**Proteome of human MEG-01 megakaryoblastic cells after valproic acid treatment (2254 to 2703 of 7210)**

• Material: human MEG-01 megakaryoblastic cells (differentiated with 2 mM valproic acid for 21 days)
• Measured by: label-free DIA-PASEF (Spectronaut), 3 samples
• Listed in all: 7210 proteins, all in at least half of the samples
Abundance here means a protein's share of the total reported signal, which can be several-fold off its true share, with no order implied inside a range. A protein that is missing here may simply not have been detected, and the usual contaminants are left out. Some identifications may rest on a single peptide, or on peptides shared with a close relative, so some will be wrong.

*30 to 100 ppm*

| symbol | protein name |
| --- | --- |
| AAMP | Angio-associated migratory cell protein |
| AASDHPPT | L-aminoadipate-semialdehyde dehydrogenase-phosphopantetheinyl transferase |
| AASS | Alpha-aminoadipic semialdehyde synthase, mitochondrial |
| ABCB10 | ATP-binding cassette sub-family B member 10, mitochondrial |
| ABCC1 | Multidrug resistance-associated protein 1 |
| ABCE1 | ATP-binding cassette sub-family E member 1 |
| ACSF3 | Malonate--CoA ligase ACSF3, mitochondrial |
| ADD2 | Beta-adducin |
| AGFG1 | Arf-GAP domain and FG repeat-containing protein 1 |
| AGL | Glycogen debranching enzyme |
| AGO1 | Protein argonaute-1 |
| AGPAT4 | 1-acyl-sn-glycerol-3-phosphate acyltransferase delta |
| AKAP8 | A-kinase anchor protein 8 |
| AKR1C3 | Aldo-keto reductase family 1 member C3 |
| ALDH6A1 | Methylmalonate-semialdehyde/malonate-semialdehyde dehydrogenase [acylating], mitochondrial |
| ALKBH5 | RNA demethylase ALKBH5 |
| ANK2 | Ankyrin-2 |
| ANKS1B | Ankyrin repeat and sterile alpha motif domain-containing protein 1B |
| AP2A2 | AP-2 complex subunit alpha-2 |
| AP3B2 | AP-3 complex subunit beta-2 |
| APOO | MICOS complex subunit MIC26 |
| APOOL | MICOS complex subunit MIC27 |
| ARFIP1 | Arfaptin-1 |
| ARL2 | ADP-ribosylation factor-like protein 2 |
| ARPP19 | cAMP-regulated phosphoprotein 19 |
| ASH2L | Set1/Ash2 histone methyltransferase complex subunit ASH2 |
| ASPH | Aspartyl/asparaginyl beta-hydroxylase |
| ATG3 | Ubiquitin-like-conjugating enzyme ATG3 |
| ATL3 | Atlastin-3 |
| ATP2B1 | Plasma membrane calcium-transporting ATPase 1 |
| ATP6AP1 | V-type proton ATPase subunit S1 |
| ATP6V1D | V-type proton ATPase subunit D |
| AZGP1 | Zinc-alpha-2-glycoprotein |
| BAG6 | Large proline-rich protein BAG6 |
| BID | BH3-interacting domain death agonist |
| BNIP1 | Vesicle transport protein SEC20 |
| BUD31 | Protein BUD31 homolog |
| C11orf98 | Uncharacterized protein C11orf98 |
| CARD8 | Caspase recruitment domain-containing protein 8 |
| CASP3 | Caspase-3 |
| CAST | Calpastatin |
| CBS | Cystathionine beta-synthase |
| CC2D1A | Coiled-coil and C2 domain-containing protein 1A |
| CCDC50 | Coiled-coil domain-containing protein 50 |
| CCDC86 | Coiled-coil domain-containing protein 86 |
| CCNK | Cyclin-K |
| CD46 | Membrane cofactor protein |
| CDC23 | Cell division cycle protein 23 homolog |
| CDC27 | Cell division cycle protein 27 homolog |
| CDC73 | Parafibromin |
| CDK1 | Cyclin-dependent kinase 1 |
| CDK4 | Cyclin-dependent kinase 4 |
| CDK6 | Cyclin-dependent kinase 6 |
| CDK7 | Cyclin-dependent kinase 7 |
| CEBPZ | CCAAT/enhancer-binding protein zeta |
| CERS2 | Ceramide synthase 2 |
| CFAP45 | Cilia- and flagella-associated protein 45 |
| CHCHD1 | Small ribosomal subunit protein mS37 |
| CHCHD2 | Coiled-coil-helix-coiled-coil-helix domain-containing protein 2 |
| CHCHD4 | Mitochondrial intermembrane space import and assembly protein 40 |
| CHD3 | Chromodomain-helicase-DNA-binding protein 3 |
| CHMP2A | Charged multivesicular body protein 2a |
| CHORDC1 | Cysteine and histidine-rich domain-containing protein 1 |
| CIRBP | Cold-inducible RNA-binding protein |
| CIT | Citron Rho-interacting kinase |
| CLASP1 | CLIP-associating protein 1 |
| CLEC11A | C-type lectin domain family 11 member A |
| CLEC16A | Protein CLEC16A |
| CLPX | ATP-dependent clpX-like chaperone, mitochondrial |
| CLU | Clusterin |
| CMTM3 | CKLF-like MARVEL transmembrane domain-containing protein 3 |
| CMTR1 | Cap-specific mRNA (nucleoside-2'-O-)-methyltransferase 1 |
| CNRIP1 | CB1 cannabinoid receptor-interacting protein 1 |
| COA3 | Cytochrome c oxidase assembly factor 3 homolog, mitochondrial |
| COA7 | Cytochrome c oxidase assembly factor 7 |
| COLGALT1 | Procollagen galactosyltransferase 1 |
| COMT | Catechol O-methyltransferase |
| COPS3 | COP9 signalosome complex subunit 3 |
| COPS4 | COP9 signalosome complex subunit 4 |
| COPS5 | COP9 signalosome complex subunit 5 |
| COQ6 | Ubiquinone biosynthesis monooxygenase COQ6, mitochondrial |
| CORO7 | Coronin-7 |
| CPSF1 | Cleavage and polyadenylation specificity factor subunit 1 |
| CPSF3 | Cleavage and polyadenylation specificity factor subunit 3 |
| CRAT | Carnitine O-acetyltransferase |
| CRIP2 | Cysteine-rich protein 2 |
| CRLF3 | Cytokine receptor-like factor 3 |
| CRYZL1 | Quinone oxidoreductase-like protein 1 |
| CTCF | Transcriptional repressor CTCF |
| CTDP1 | RNA polymerase II subunit A C-terminal domain phosphatase |
| CTPS2 | CTP synthase 2 |
| CTR9 | RNA polymerase-associated protein CTR9 homolog |
| CUL1 | Cullin-1 |
| CWC15 | Spliceosome-associated protein CWC15 homolog |
| CYB5A | Cytochrome b5 |
| CYB5R4 | Cytochrome b5 reductase 4 |
| CYBRD1 | Plasma membrane ascorbate-dependent reductase CYBRD1 |
| CYP2S1 | Cytochrome P450 2S1 |
| CZIB | CXXC motif containing zinc binding protein |
| DCTN5 | Dynactin subunit 5 |
| DCTN6 | Dynactin subunit 6 |
| DCUN1D1 | DCN1-like protein 1 |
| DCUN1D5 | DCN1-like protein 5 |
| DDAH1 | N(G),N(G)-dimethylarginine dimethylaminohydrolase 1 |
| DDX19A | ATP-dependent RNA helicase DDX19A |
| DDX56 | Probable ATP-dependent RNA helicase DDX56 |
| DHTKD1 | 2-oxoadipate dehydrogenase complex component E1 |
| DHX16 | Pre-mRNA-splicing factor ATP-dependent RNA helicase DHX16 |
| DISP2 | Protein dispatched homolog 2 |
| DNAJC10 | DnaJ homolog subfamily C member 10 |
| DNAJC6 | Auxilin |
| DNTTIP2 | Deoxynucleotidyltransferase terminal-interacting protein 2 |
| DPAGT1 | UDP-N-acetylglucosamine--dolichyl-phosphate N-acetylglucosaminephosphotransferase |
| DPYSL4 | Dihydropyrimidinase-related protein 4 |
| EBNA1BP2 | Probable rRNA-processing protein EBP2 |
| ECPAS | Proteasome adapter and scaffold protein ECM29 |
| EEA1 | Early endosome antigen 1 |
| EHD1 | EH domain-containing protein 1 |
| EHD2 | EH domain-containing protein 2 |
| EIF2A | Eukaryotic translation initiation factor 2A |
| EIF2B2 | Translation initiation factor eIF2B subunit beta |
| EIF2B3 | Translation initiation factor eIF2B subunit gamma |
| EIF3M | Eukaryotic translation initiation factor 3 subunit M |
| EMC2 | ER membrane protein complex subunit 2 |
| EMC6 | ER membrane protein complex subunit 6 |
| EML3 | Echinoderm microtubule-associated protein-like 3 |
| EML4 | Echinoderm microtubule-associated protein-like 4 |
| ENSA | Alpha-endosulfine |
| EPB41L3 | Band 4.1-like protein 3 |
| EPS15L1 | Epidermal growth factor receptor substrate 15-like 1 |
| ERG | Transcriptional regulator ERG |
| ERLIN1 | Erlin-1 |
| ERLIN2 | Erlin-2 |
| ERP44 | Endoplasmic reticulum resident protein 44 |
| EXOC8 | Exocyst complex component 8 |
| EXOSC4 | Exosome complex component RRP41 |
| EXOSC6 | Exosome complex component MTR3 |
| F2 | Prothrombin |
| FAR1 | Fatty acyl-CoA reductase 1 |
| FARS2 | Phenylalanine--tRNA ligase, mitochondrial |
| FKBP15 | FK506-binding protein 15 |
| FKBP8 | Peptidyl-prolyl cis-trans isomerase FKBP8 |
| FMR1 | Fragile X messenger ribonucleoprotein 1 |
| FNTB | Protein farnesyltransferase subunit beta |
| FOXRED1 | FAD-dependent oxidoreductase domain-containing protein 1 |
| FRYL | Protein furry homolog-like |
| FTL | Ferritin light chain |
| FTSJ3 | pre-rRNA 2'-O-ribose RNA methyltransferase FTSJ3 |
| FXR1 | RNA-binding protein FXR1 |
| GABARAPL1 | Gamma-aminobutyric acid receptor-associated protein-like 1 |
| GABARAPL2 | Gamma-aminobutyric acid receptor-associated protein-like 2 |
| GATB | Glutamyl-tRNA(Gln) amidotransferase subunit B, mitochondrial |
| GBP1 | Guanylate-binding protein 1 |
| GCDH | Glutaryl-CoA dehydrogenase, mitochondrial |
| GDAP1 | Ganglioside-induced differentiation-associated protein 1 |
| GHITM | Growth hormone-inducible transmembrane protein |
| GIT2 | ARF GTPase-activating protein GIT2 |
| GLG1 | Golgi apparatus protein 1 |
| GLRX5 | Glutaredoxin-related protein 5, mitochondrial |
| GMFB | Glia maturation factor beta |
| GNA11 | Guanine nucleotide-binding protein subunit alpha-11 |
| GNAI3 | Guanine nucleotide-binding protein G(i) subunit alpha-3 |
| GNG12 | Guanine nucleotide-binding protein G(I)/G(S)/G(O) subunit gamma-12 |
| GPHN | Gephyrin |
| GRAP2 | GRB2-related adapter protein 2 |
| GTF2I | General transcription factor II-I |
| GYG1 | Glycogenin-1 |
| GYS1 | Glycogen [starch] synthase, muscle |
| HAL | Histidine ammonia-lyase |
| HAX1 | HCLS1-associated protein X-1 |
| HCFC1 | Host cell factor 1 |
| HDAC2 | Histone deacetylase 2 |
| HDHD3 | Haloacid dehalogenase-like hydrolase domain-containing protein 3 |
| HECW2 | E3 ubiquitin-protein ligase HECW2 |
| HGS | Hepatocyte growth factor-regulated tyrosine kinase substrate |
| HMGB3 | High mobility group protein B3 |
| HMOX2 | Heme oxygenase 2 |
| HNRNPLL | Heterogeneous nuclear ribonucleoprotein L-like |
| HSD17B8 | (3R)-3-hydroxyacyl-CoA dehydrogenase |
| HSF1 | Heat shock factor protein 1 |
| HSP90AB4P | Putative heat shock protein HSP 90-beta 4 |
| HSPA13 | Heat shock 70 kDa protein 13 |
| HSPA14 | Heat shock 70 kDa protein 14 |
| HSPBP1 | Hsp70-binding protein 1 |
| HTATIP2 | Protein HTATIP2 |
| HTATSF1 | 17S U2 SnRNP complex component HTATSF1 |
| HYCC1 | Hyccin |
| IFT27 | Intraflagellar transport protein 27 homolog |
| IGBP1 | Immunoglobulin-binding protein 1 |
| IK | Protein Red |
| IL18 | Interleukin-18 |
| IL1RAP | Interleukin-1 receptor accessory protein |
| IMPDH1 | Inosine-5'-monophosphate dehydrogenase 1 |
| IRF3 | Interferon regulatory factor 3 |
| ITGAV | Integrin alpha-V |
| ITPRID2 | Protein ITPRID2 |
| JAGN1 | Protein jagunal homolog 1 |
| JUP | Junction plakoglobin |
| KCNAB2 | Voltage-gated potassium channel subunit beta-2 |
| KCNT2 | Potassium channel subfamily T member 2 |
| KLC1 | Kinesin light chain 1 |
| KRI1 | Protein KRI1 homolog |
| KRTCAP2 | Dolichyl-diphosphooligosaccharide--protein glycosyltransferase subunit KCP2 |
| LAMC1 | Laminin subunit gamma-1 |
| LAMTOR2 | Ragulator complex protein LAMTOR2 |
| LANCL1 | Glutathione S-transferase LANCL1 |
| LAPTM4B | Lysosomal-associated transmembrane protein 4B |
| LARP4B | La-related protein 4B |
| LAS1L | Ribosomal biogenesis protein LAS1L |
| LGALS8 | Galectin-8 |
| LNPEP | Leucyl-cystinyl aminopeptidase |
| LPCAT2 | Lysophosphatidylcholine acyltransferase 2 |
| LPP | Lipoma-preferred partner |
| LRRC57 | Leucine-rich repeat-containing protein 57 |
| LSM7 | U6 snRNA-associated Sm-like protein LSm7 |
| LSS | Lanosterol synthase |
| LUZP1 | Leucine zipper protein 1 |
| MAGEB2 | Melanoma-associated antigen B2 |
| MAP2K4 | Dual specificity mitogen-activated protein kinase kinase 4 |
| MAPKAPK2 | MAP kinase-activated protein kinase 2 |
| MAPKAPK3 | MAP kinase-activated protein kinase 3 |
| MAX | Protein max |
| MCAT | Malonyl-CoA-acyl carrier protein transacylase, mitochondrial |
| MECR | Enoyl-[acyl-carrier-protein] reductase, mitochondrial |
| MFAP1 | Microfibrillar-associated protein 1 |
| MIA2 | Melanoma inhibitory activity protein 2 |
| MIA3 | Transport and Golgi organization protein 1 homolog |
| MIER1 | Mesoderm induction early response protein 1 |
| MLST8 | Target of rapamycin complex subunit LST8 |
| MOV10 | Helicase MOV-10 |
| MPI | Mannose-6-phosphate isomerase |
| MPST | 3-mercaptopyruvate sulfurtransferase |
| MRPL13 | Large ribosomal subunit protein uL13m |
| MRPL28 | Large ribosomal subunit protein bL28m |
| MRPL3 | Large ribosomal subunit protein uL3m |
| MRPL44 | Large ribosomal subunit protein mL44 |
| MRPL58 | Large ribosomal subunit protein mL62 |
| MRPS11 | Small ribosomal subunit protein uS11m |
| MRPS2 | Small ribosomal subunit protein uS2m |
| MRPS30 | Large ribosomal subunit protein mL65 |
| MRRF | Ribosome-recycling factor, mitochondrial |
| MTA3 | Metastasis-associated protein MTA3 |
| MTFP1 | Mitochondrial fission process protein 1 |
| MTPAP | Poly(A) RNA polymerase, mitochondrial |
| MVB12A | Multivesicular body subunit 12A |
| MYDGF | Myeloid-derived growth factor |
| MYO1D | Unconventional myosin-Id |
| MYO1F | Unconventional myosin-If |
| NADK2 | NAD kinase 2, mitochondrial |
| NADSYN1 | Glutamine-dependent NAD(+) synthetase |
| NAT14 | Probable N-acetyltransferase 14 |
| NCK1 | SH2/SH3 adapter protein NCK1 |
| NCLN | BOS complex subunit NCLN |
| NDUFAF3 | NADH dehydrogenase [ubiquinone] 1 alpha subcomplex assembly factor 3 |
| NDUFAF4 | NADH dehydrogenase [ubiquinone] 1 alpha subcomplex assembly factor 4 |
| NDUFS4 | NADH dehydrogenase [ubiquinone] iron-sulfur protein 4, mitochondrial |
| NECAP2 | Adaptin ear-binding coat-associated protein 2 |
| NFU1 | NFU1 iron-sulfur cluster scaffold homolog, mitochondrial |
| NHP2 | H/ACA ribonucleoprotein complex subunit 2 |
| NLE1 | Notchless protein homolog 1 |
| NOC4L | Nucleolar complex protein 4 homolog |
| NOSIP | Nitric oxide synthase-interacting protein |
| NOSTRIN | Nostrin |
| NPC1L1 | NPC1-like intracellular cholesterol transporter 1 |
| NPTN | Neuroplastin |
| NSA2 | Ribosome biogenesis protein NSA2 homolog |
| NT5DC2 | 5'-nucleotidase domain-containing protein 2 |
| NUDT3 | Diphosphoinositol polyphosphate phosphohydrolase 1 |
| NUP35 | Nucleoporin NUP35 |
| NUP54 | Nucleoporin p54 |
| NUP58 | Nucleoporin p58/p45 |
| NUP62 | Nuclear pore glycoprotein p62 |
| OPTN | Optineurin |
| OS9 | Protein OS-9 |
| OTUD6B | Deubiquitinase OTUD6B |
| OXA1L | Mitochondrial inner membrane protein OXA1L |
| PABPC4L | Polyadenylate-binding protein 4-like |
| PAIP1 | Polyadenylate-binding protein-interacting protein 1 |
| PAK1IP1 | p21-activated protein kinase-interacting protein 1 |
| PALS2 | Protein PALS2 |
| PAM16 | Mitochondrial import inner membrane translocase subunit TIM16 |
| PANK4 | 4'-phosphopantetheine phosphatase |
| PAXX | Protein PAXX |
| PC | Pyruvate carboxylase, mitochondrial |
| PCID2 | PCI domain-containing protein 2 |
| PCM1 | Pericentriolar material 1 protein |
| PCYT1A | Choline-phosphate cytidylyltransferase A |
| PCYT1B | Choline-phosphate cytidylyltransferase B |
| PDCD6 | Programmed cell death protein 6 |
| PDS5A | Sister chromatid cohesion protein PDS5 homolog A |
| PDXDC1 | Pyridoxal-dependent decarboxylase domain-containing protein 1 |
| PDXP | Chronophin |
| PET100 | Protein PET100 homolog, mitochondrial |
| PEX11B | Peroxisomal membrane protein 11B |
| PFDN1 | Prefoldin subunit 1 |
| PLAA | Phospholipase A-2-activating protein |
| PLOD1 | Procollagen-lysine,2-oxoglutarate 5-dioxygenase 1 |
| POFUT1 | GDP-fucose protein O-fucosyltransferase 1 |
| POLR1E | DNA-directed RNA polymerase I subunit RPA49 |
| POLR2C | DNA-directed RNA polymerase II subunit RPB3 |
| POLR2G | DNA-directed RNA polymerase II subunit RPB7 |
| PPAN | Suppressor of SWI4 1 homolog |
| PPHLN1 | Periphilin-1 |
| PPIG | Peptidyl-prolyl cis-trans isomerase G |
| PPP1R21 | Protein phosphatase 1 regulatory subunit 21 |
| PPP1R8 | Nuclear inhibitor of protein phosphatase 1 |
| PPP6R2 | Serine/threonine-protein phosphatase 6 regulatory subunit 2 |
| PRAF2 | PRA1 family protein 2 |
| PRPF31 | U4/U6 small nuclear ribonucleoprotein Prp31 |
| PRPSAP2 | Phosphoribosyl pyrophosphate synthase-associated protein 2 |
| PSAT1 | Phosphoserine aminotransferase |
| PSMD14 | 26S proteasome non-ATPase regulatory subunit 14 |
| PSMG1 | Proteasome assembly chaperone 1 |
| PTGR3 | Prostaglandin reductase 3 |
| PTPN22 | Tyrosine-protein phosphatase non-receptor type 22 |
| PYCR3 | Pyrroline-5-carboxylate reductase 3 |
| PYGB | Glycogen phosphorylase, brain form |
| PYGL | Glycogen phosphorylase, liver form |
| RAB21 | Ras-related protein Rab-21 |
| RAB23 | Ras-related protein Rab-23 |
| RAB24 | Ras-related protein Rab-24 |
| RAB37 | Ras-related protein Rab-37 |
| RAC3 | Ras-related C3 botulinum toxin substrate 3 |
| RANBP3 | Ran-binding protein 3 |
| RB1 | Retinoblastoma-associated protein |
| RBM10 | RNA-binding protein 10 |
| RBM27 | RNA-binding protein 27 |
| RBMS1 | RNA-binding motif, single-stranded-interacting protein 1 |
| RBX1 | E3 ubiquitin-protein ligase RBX1 |
| RDH10 | Retinol dehydrogenase 10 |
| REEP6 | Receptor expression-enhancing protein 6 |
| RETREG3 | Reticulophagy regulator 3 |
| RNGTT | mRNA-capping enzyme |
| RNPS1 | RNA-binding protein with serine-rich domain 1 |
| ROCK2 | Rho-associated protein kinase 2 |
| RPA2 | Replication protein A 32 kDa subunit |
| RPL35A | Large ribosomal subunit protein eL33 |
| RPLP1 | Large ribosomal subunit protein P1 |
| RPRD1B | Regulation of nuclear pre-mRNA domain-containing protein 1B |
| RPS6KB1 | Ribosomal protein S6 kinase beta-1 |
| RRP15 | RRP15-like protein |
| RTCA | RNA 3'-terminal phosphate cyclase |
| RTF2 | Replication termination factor 2 |
| RUSF1 | RUS family member 1 |
| RWDD4 | RWD domain-containing protein 4 |
| SAMD9 | Sterile alpha motif domain-containing protein 9 |
| SAR1A | Small COPII coat GTPase SAR1A |
| SCLY | Selenocysteine lyase |
| SCO1 | Protein SCO1 homolog, mitochondrial |
| SCRIB | Protein scribble homolog |
| SDCBP | Syntenin-1 |
| SEC62 | Translocation protein SEC62 |
| SEL1L | Protein sel-1 homolog 1 |
| SEPTIN8 | Septin-8 |
| SERPINB7 | Serpin B7 |
| SF3B6 | Splicing factor 3B subunit 6 |
| SH3GLB2 | Endophilin-B2 |
| SIRT3 | NAD-dependent protein deacetylase sirtuin-3, mitochondrial |
| SIRT5 | NAD-dependent protein deacylase sirtuin-5, mitochondrial |
| SKIC8 | Superkiller complex protein 8 |
| SLC16A1 | Monocarboxylate transporter 1 |
| SLC25A30 | Kidney mitochondrial carrier protein 1 |
| SLC25A37 | Mitoferrin-1 |
| SLC27A2 | Long-chain fatty acid transport protein 2 |
| SLC35B2 | Adenosine 3'-phospho 5'-phosphosulfate transporter 1 |
| SLC39A7 | Zinc transporter SLC39A7 |
| SLC44A1 | Choline transporter-like protein 1 |
| SLC4A1 | Band 3 anion transport protein |
| SLC7A5 | Large neutral amino acids transporter small subunit 1 |
| SLC9A1 | Sodium/hydrogen exchanger 1 |
| SMAD2 | Mothers against decapentaplegic homolog 2 |
| SMARCC1 | SWI/SNF complex subunit SMARCC1 |
| SMCHD1 | Structural maintenance of chromosomes flexible hinge domain-containing protein 1 |
| SMNDC1 | Survival of motor neuron-related-splicing factor 30 |
| SMPD4 | Sphingomyelin phosphodiesterase 4 |
| SNX11 | Sorting nexin-11 |
| SNX12 | Sorting nexin-12 |
| SNX9 | Sorting nexin-9 |
| SOS1 | Son of sevenless homolog 1 |
| SPAG9 | C-Jun-amino-terminal kinase-interacting protein 4 |
| SPART | Spartin |
| SPCS1 | Signal peptidase complex subunit 1 |
| SPCS3 | Signal peptidase complex subunit 3 |
| SRPK1 | SRSF protein kinase 1 |
| SRPK2 | SRSF protein kinase 2 |
| SRXN1 | Sulfiredoxin-1 |
| SSU72 | RNA polymerase II subunit A C-terminal domain phosphatase SSU72 |
| STAG2 | Cohesin subunit SA-2 |
| STAM | Signal transducing adapter molecule 1 |
| STAT5B | Signal transducer and activator of transcription 5B |
| STK38 | Serine/threonine-protein kinase 38 |
| STUB1 | E3 ubiquitin-protein ligase CHIP |
| STX4 | Syntaxin-4 |
| STXBP1 | Syntaxin-binding protein 1 |
| STXBP3 | Syntaxin-binding protein 3 |
| SWAP70 | Switch-associated protein 70 |
| SYMPK | Symplekin |
| SYNGR2 | Synaptogyrin-2 |
| TACC1 | Transforming acidic coiled-coil-containing protein 1 |
| TACO1 | Translational activator of cytochrome c oxidase 1 |
| TAF15 | TATA-binding protein-associated factor 2N |
| TBCD | Tubulin-specific chaperone D |
| TBRG4 | FAST kinase domain-containing protein 4 |
| TCF12 | Transcription factor 12 |
| THOC6 | THO complex subunit 6 |
| THYN1 | Thymocyte nuclear protein 1 |
| TIMM21 | Mitochondrial import inner membrane translocase subunit Tim21 |
| TIMM22 | Mitochondrial import inner membrane translocase subunit Tim22 |
| TKFC | Triokinase/FMN cyclase |
| TM9SF3 | Transmembrane 9 superfamily member 3 |
| TMED4 | Transmembrane emp24 domain-containing protein 4 |
| TNIK | TRAF2 and NCK-interacting protein kinase |
| TNKS1BP1 | 182 kDa tankyrase-1-binding protein |
| TNPO2 | Transportin-2 |
| TP53BP1 | TP53-binding protein 1 |
| TP53I11 | Tumor protein p53-inducible protein 11 |
| TRIM21 | E3 ubiquitin-protein ligase TRIM21 |
| TRNT1 | CCA tRNA nucleotidyltransferase 1, mitochondrial |
| TSG101 | Tumor susceptibility gene 101 protein |
| TSR1 | Pre-rRNA-processing protein TSR1 homolog |
| TTC7B | Tetratricopeptide repeat protein 7B |
| TUBB2B | Tubulin beta-2B chain |
| TUBB4A | Tubulin beta-4A chain |
| TWSG1 | Twisted gastrulation protein homolog 1 |
| TXLNA | Alpha-taxilin |
| UBAP2L | Ubiquitin-associated protein 2-like |
| UBE2E3 | Ubiquitin-conjugating enzyme E2 E3 |
| UBE2F | NEDD8-conjugating enzyme UBE2F |
| UBQLN1 | Ubiquilin-1 |
| UBQLN4 | Ubiquilin-4 |
| UBXN7 | UBX domain-containing protein 7 |
| UQCR10 | Cytochrome b-c1 complex subunit 9 |
| USP10 | Ubiquitin carboxyl-terminal hydrolase 10 |
| USP24 | Ubiquitin carboxyl-terminal hydrolase 24 |
| USP8 | Ubiquitin carboxyl-terminal hydrolase 8 |
| UTP20 | Small subunit processome component 20 homolog |
| VBP1 | Prefoldin subunit 3 |
| VPS16 | Vacuolar protein sorting-associated protein 16 homolog |
| VPS26A | Vacuolar protein sorting-associated protein 26A |
| VPS33B | Vacuolar protein sorting-associated protein 33B |
| VRK1 | Serine/threonine-protein kinase VRK1 |
| VWA8 | von Willebrand factor A domain-containing protein 8 |
| WDCP | WD repeat and coiled-coil-containing protein |
| WDR33 | pre-mRNA 3' end processing protein WDR33 |
| WDR5 | WD repeat-containing protein 5 |
| XPO5 | Exportin-5 |
| XPOT | Exportin-T |
| ZBTB8OS | Protein archease |
| ZC3HC1 | Zinc finger C3HC-type protein 1 |
| ZFR | Zinc finger RNA-binding protein |